MOCS3 (Adenylyltransferase and sulfurtransferase MOCS3) in Homo sapiens (entries 1 to 189 of 378)

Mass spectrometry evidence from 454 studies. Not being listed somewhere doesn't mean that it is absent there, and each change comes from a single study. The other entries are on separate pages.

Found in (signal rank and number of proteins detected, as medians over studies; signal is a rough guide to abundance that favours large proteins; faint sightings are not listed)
MCF7 and T47D cells	no. 1200 of 7400 (1 study)
mammary xenograft tumor (Homo sapiens with Mus musculus)	no. 1300 of 8100 (1 study)
cultured breast cell line	no. 1500 of 6900 (1 study)
cancer cell lines	no. 1600 of 7300 (1 study)
SK-BR-3 cells	no. 1500 of 5700 (2 studies, 1500 to 1600)
BT-474 cells	no. 1900 of 5800 (4 studies, 890 to 3300)
1321N1 cells	no. 2600 of 11000 (1 study)
tumor	no. 2000 of 6200 (1 study)
LS174T cells	no. 1500 of 3500 (1 study)
lentoid bodies	no. 2400 of 8700 (1 study)
Caco-2 cells	no. 2200 of 6800 (3 studies, 1300 to 3400)
PSN1 cells	no. 2600 of 8900 (1 study)
NCI-H1568 cells	no. 2300 of 7200 (1 study)
HaCaT cells (Homo sapiens with Human alphaherpesvirus 1)	no. 2100 of 5800 (1 study)
intermediate monocytes	no. 1800 of 4100 (1 study)
HEK293A cells	no. 1900 of 4400 (1 study)
urothelial cells	no. 2500 of 7500 (1 study)
MDA-MB-231-LM2 cells	no. 2200 of 5600 (1 study)
telencephalic organoids	no. 2200 of 5900 (1 study)
urothelial cells (Homo sapiens with BK polyomavirus)	no. 2600 of 7500 (1 study)
A375 cells	no. 2300 of 6100 (9 studies, middle half 2100 to 2500)
testis	no. 1300 of 2000 (1 study)
prostate cancer organoids	no. 2500 of 7100 (1 study)
MCF7-TR cells	no. 1700 of 3100 (1 study)
naive T cells	no. 2200 of 5400 (1 study)
MEL202 R625G-DEG cells	no. 2700 of 7900 (1 study)
kidney tubules	no. 2200 of 5000 (1 study)
kidney tubulointerstitium	no. 2600 of 6800 (1 study)
K029A cells	no. 2500 of 6600 (1 study)
KM12 cells	no. 2000 of 4300 (1 study)
bronchoalveolar lavage fluid	no. 2100 of 4600 (1 study)
A375R cells	no. 2400 of 5600 (1 study)
SCaBER cells	no. 2300 of 5400 (1 study)
MCF-7 cells	no. 2600 of 6500 (18 studies, middle half 2300 to 3300)
articular chondrocytes	no. 2700 of 7200 (1 study)
pancreas	no. 2600 of 6300 (2 studies, 2500 to 2600)
TIG-3 cells	no. 2600 of 6700 (1 study)
SW1463 cells	no. 3000 of 8600 (1 study)
dermal microvascular endothelial cells	no. 2600 of 6500 (1 study)
primary hepatocytes	no. 2400 of 5400 (2 studies, 2200 to 2600)
NCI-H929 cells	no. 3000 of 8500 (1 study)
T47D cells	no. 2500 of 5600 (5 studies, 1100 to 4300)
keratinocytes	no. 2100 of 4200 (2 studies, 1900 to 2300)
SK-MEL-28 cells	no. 3400 of 11000 (1 study)
medulloblastoma tumor	no. 3000 of 8300 (1 study)
LNCaP AI cells	no. 2700 of 6700 (1 study)
C-28/I2 cells	no. 2100 of 3800 (1 study)
renal proximal tubular epithelial cells	no. 2900 of 7500 (1 study)
Caco-2 cells (Homo sapiens with Severe acute respiratory syndrome coronavirus 2)	no. 2600 of 6100 (2 studies, 1800 to 3400)
iPSC-derived neural cells	no. 3100 of 8300 (1 study)
HMC3 cells	no. 3100 of 8200 (1 study)
tear fluid	no. 1900 of 3200 (2 studies, 1700 to 2200)
NCI-H838 cells	no. 1900 of 3100 (1 study)
renal proximal tubular epithelial cells (Homo sapiens with BK polyomavirus)	no. 3000 of 7500 (1 study)
teratoma	no. 2000 of 3400 (1 study)
MOLT-4 cells	no. 2600 of 5600 (2 studies, 2000 to 3200)
VCaP cells	no. 2900 of 7100 (1 study)
fibroblasts	no. 3000 of 7300 (1 study)
N/TERT keratinocytes	no. 2400 of 4700 (1 study)
soleus muscle	no. 2700 of 5800 (1 study)
UPMD2 cells	no. 2000 of 3200 (1 study)
Calu-3 cells (Homo sapiens with Severe acute respiratory syndrome coronavirus 2)	no. 3000 of 7400 (4 studies, 2600 to 3500)
memory T cells	no. 2600 of 5500 (1 study)
fibroblasts (Homo sapiens with Murine respirovirus)	no. 3000 of 7300 (1 study)
RC-K8 cells	no. 3200 of 7800 (1 study)
colorectal cancer organoids	no. 2900 of 6300 (2 studies, 1400 to 4400)
mammary epithelial and breast cancer cell lines	no. 2400 of 4300 (1 study)
LS1034 cells	no. 3200 of 7900 (1 study)
RKO cells	no. 2800 of 5900 (5 studies, 1600 to 3700)
Flp-In 293 cells	no. 3200 of 7700 (1 study)
iPSC-derived dopaminergic neurons	no. 3400 of 8800 (1 study)
kidney	no. 2900 of 6400 (1 study)
LS180 cells	no. 3800 of 11000 (1 study)
VL-17A cells	no. 2900 of 6100 (1 study)
breast tumor	no. 2600 of 4900 (3 studies, 2600 to 2700)
sperm	no. 2600 of 5000 (4 studies, 1800 to 3300)
prefrontal cortex	no. 3400 of 8500 (1 study)
liver metastasis	no. 3100 of 7000 (1 study)
SaOS-2 cells	no. 2700 of 5400 (2 studies, 640 to 4800)
trophectoderm-like cells	no. 3500 of 8600 (1 study)
melanoma	no. 3200 of 7400 (2 studies, 1600 to 4800)
medulloblastoma	no. 3300 of 7700 (2 studies, 3000 to 3600)
KM12L4a cells	no. 2800 of 5600 (1 study)
pancreatic neuroendocrine neoplasm	no. 3100 of 7000 (1 study)
Hs 578T cells	no. 2800 of 5500 (1 study)
HL-60 cells	no. 2800 of 5600 (2 studies, 2700 to 2900)
patient-derived tumoroids	no. 3100 of 6600 (1 study)
prostate tumor orthograft (Homo sapiens with Mus musculus)	no. 2100 of 3100 (1 study)
lung	no. 3800 of 9800 (2 studies, 3500 to 4100)
KYSE-270 cells	no. 3500 of 8300 (1 study)
KM12C cells	no. 3200 of 6800 (1 study)
SK-MEL-2 cells	no. 3100 of 6600 (1 study)
pancreatic islets	no. 3200 of 6900 (1 study)
NIH:OVCAR-3 cells	no. 2700 of 4900 (1 study)
skin organoid epidermis	no. 3300 of 7100 (1 study)
SUM159PT cells	no. 3000 of 6000 (2 studies, 2300 to 3800)
BT-20 cells	no. 3000 of 6000 (2 studies, 2600 to 3400)
iPSC-derived retinal pigment epithelium	no. 3400 of 7600 (1 study)
OVSAHO cells	no. 2800 of 5000 (1 study)
NBL-S cells	no. 2400 of 3900 (1 study)
D283 Med cells	no. 3800 of 9600 (1 study)
giant cell tumor of bone cells	no. 3300 of 7000 (1 study)
U2OS cells	no. 3400 of 7500 (8 studies, middle half 3000 to 4000)
osteosarcoma cells	no. 3400 of 7100 (1 study)
HepG2 cells	no. 3500 of 7800 (12 studies, middle half 3300 to 4400)
HEK293 Flp-In cells	no. 3700 of 8400 (1 study)
JJN-3 cells	no. 3700 of 8400 (1 study)
A549 cells (Homo sapiens with Simian adenovirus Y25 with Severe acute respiratory syndrome coronavirus 2)	no. 3200 of 6400 (1 study)
MDA-MB-468 cells	no. 3700 of 8200 (2 studies, 2300 to 5100)
exocrine pancreas	no. 3300 of 6700 (1 study)
THP-1 cells	no. 3100 of 5900 (6 studies, 1600 to 4100)
mesenchymal stem cells	no. 3500 of 7500 (1 study)
LM2 cells	no. 3500 of 7400 (1 study)
ovarian tumor	no. 3700 of 8100 (2 studies, 2800 to 4600)
hepatocytes	no. 2700 of 4300 (2 studies, 2600 to 2700)
OE33 cells	no. 3000 of 5500 (1 study)
AsPC-1 cells	no. 3000 of 5300 (2 studies, 2600 to 3400)
MFM223 and MDA-MB-231 cells	no. 3400 of 6900 (1 study)
EA.hy926 cells	no. 3700 of 7900 (2 studies, 3100 to 4200)
HFFF2 cells	no. 3400 of 6700 (1 study)
HEK293 cells	no. 3500 of 7100 (21 studies, middle half 3200 to 4300)
colorectal adenoma	no. 3300 of 6300 (2 studies, 2900 to 3600)
HepAD38 cells	no. 2800 of 4400 (1 study)
lung adenocarcinoma cells	no. 3500 of 7100 (2 studies, 2900 to 4100)
AML cells	no. 3300 of 6200 (2 studies, 2800 to 3800)
iPSC-derived astrocytes	no. 3500 of 6900 (2 studies, 3200 to 3800)
mobilized peripheral blood CD34+ cells	no. 3800 of 8300 (1 study)
SiHa cells (Homo sapiens with Human papillomavirus type 16)	no. 2600 of 3900 (1 study)
SKOV3-IP1 cells	no. 3300 of 6300 (1 study)
SK-MEL-147 cells	no. 3800 of 8000 (1 study)
iPSC-derived neurons	no. 3800 of 8100 (3 studies, 3600 to 4000)
A549-ACE2 cells (Homo sapiens with Severe acute respiratory syndrome coronavirus 2)	no. 3400 of 6300 (1 study)
COR-L24 cells	no. 3900 of 8500 (1 study)
cerebral organoids	no. 3700 of 7500 (3 studies, 2500 to 3800)
MRC-5 cells	no. 3300 of 5900 (1 study)
pluripotent stem cells	no. 3200 of 5600 (1 study)
Calu-3 cells	no. 3700 of 7400 (2 studies, 3400 to 4000)
gastric cancer cell lines	no. 3700 of 7500 (1 study)
Flp-In T-REx 293 cells	no. 3900 of 8300 (1 study)
JeKo-1 cells	no. 3200 of 5500 (1 study)
iPSC-derived neuronal cells	no. 3800 of 7600 (1 study)
A-498 cells	no. 3700 of 7400 (1 study)
TT cells	no. 3900 of 8100 (1 study)
prostate cancer cells	no. 4300 of 9600 (1 study)
brain	no. 3300 of 5700 (2 studies, 3100 to 3400)
Ishikawa cells	no. 3600 of 6800 (1 study)
HCC1937 cells	no. 2800 of 4100 (1 study)
nasal epithelium ALI culture (Homo sapiens with Severe acute respiratory syndrome coronavirus 2)	no. 2900 of 4300 (1 study)
T-REx-293 cells	no. 4200 of 8900 (1 study)
HEK293T cells	no. 3700 of 7200 (19 studies, middle half 3000 to 4500)
KURAMOCHI cells	no. 3100 of 5100 (1 study)
HEK293T cells (Homo sapiens with Severe acute respiratory syndrome coronavirus 2)	no. 3200 of 5200 (1 study)
MRC-5 cells (Homo sapiens with Simian adenovirus Y25 with Severe acute respiratory syndrome coronavirus 2)	no. 3400 of 5900 (1 study)
BT-549 cells	no. 3500 of 6100 (2 studies, 2800 to 4200)
HaCaT cells	no. 4100 of 8400 (3 studies, 2200 to 4300)
transplanted colon organoids	no. 3100 of 4700 (1 study)
white matter	no. 3800 of 6900 (1 study)
nasal epithelium ALI culture	no. 3000 of 4300 (1 study)
NCI-H292 cells	no. 3500 of 6000 (1 study)
CD34+ hematopoietic stem/progenitor cells	no. 3800 of 7000 (1 study)
iPSC-derived cardioids	no. 3100 of 4600 (1 study)
HT-29 cells	no. 4000 of 7500 (5 studies, 1400 to 4800)
143B cells	no. 3100 of 4500 (1 study)
A549-ACE2 cells	no. 3600 of 6300 (1 study)
pancreatic tumor	no. 4200 of 8200 (2 studies, 3600 to 4800)
T24 cells	no. 3500 of 5700 (3 studies, 1600 to 5100)
LX-2 cells	no. 4000 of 7300 (2 studies, 3500 to 4400)
neural progenitor cells	no. 3700 of 6500 (2 studies, 3500 to 4000)
jejunal enteroids	no. 3800 of 6700 (1 study)
left ventricle	no. 3300 of 5000 (1 study)
SNU-C5 cells (Homo sapiens with Escherichia coli)	no. 4400 of 9100 (1 study)
bone marrow mesenchymal stem cells	no. 3900 of 7100 (1 study)
SW480 cells	no. 4200 of 7900 (3 studies, 3900 to 4200)
MCF10A cells	no. 4000 of 7400 (3 studies, 1700 to 5200)
22Rv1 cells	no. 3700 of 6300 (4 studies, 3500 to 3900)
right atrium	no. 3400 of 5300 (1 study)
MIA PaCa-2 cells	no. 4200 of 7800 (2 studies, 3700 to 4600)
kidney cortex	no. 3700 of 6200 (1 study)
hTERT RPE-1 cells	no. 4200 of 7800 (2 studies, 3800 to 4500)
HFFF-TERT fibroblasts (Homo sapiens with Human betaherpesvirus 5)	no. 4000 of 7000 (2 studies, 3600 to 4300)
SNU-387 cells	no. 3800 of 6300 (2 studies, 3000 to 4600)
synovial fibroblasts	no. 3700 of 6000 (1 study)
hESC-derived organoids	no. 4000 of 7200 (1 study)
LNCaP cells	no. 3800 of 6400 (4 studies, 3600 to 4900)
1BR3-hTERT cells	no. 4100 of 7400 (1 study)
MelJuSo cells	no. 3900 of 6700 (1 study)
PNT1A cells	no. 3500 of 5300 (1 study)
induced neurons	no. 4200 of 7600 (3 studies, 2400 to 5200)
HT-1080 cells	no. 4400 of 8500 (2 studies, 4300 to 4600)